**MFS_1_like domain-containing protein (mfsd-6) in Caenorhabditis elegans [Q95Y88]**

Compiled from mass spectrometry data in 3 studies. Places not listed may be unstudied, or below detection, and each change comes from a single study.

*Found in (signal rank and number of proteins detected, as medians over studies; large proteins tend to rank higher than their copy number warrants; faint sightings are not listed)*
• whole animal | rank 2200 of 6000 (1 study)

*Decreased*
• insoluble fraction of lysate from non-synchronized hsp-17 deletion Caenorhabditis elegans heated at 37 °C; added Sip1 vs no added chaperone: 2.4× (n=4)

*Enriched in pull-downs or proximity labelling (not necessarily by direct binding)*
• streptavidin pull-downs of biotinylated proteins from whole L4/young adult Caenorhabditis elegans MP3 strain; SUTU-7::TurboID pull-down vs SEC-61.B TurboID control: quantified only in SUTU-7 bait (n=3)
• streptavidin pull-downs of biotinylated proteins from whole L4/young adult Caenorhabditis elegans MP3 strain; SUTU-7::TurboID pull-down in maco-1 mutant vs SEC-61.B TurboID control: quantified only in SUTU-7 in maco-1 mutant (n=3)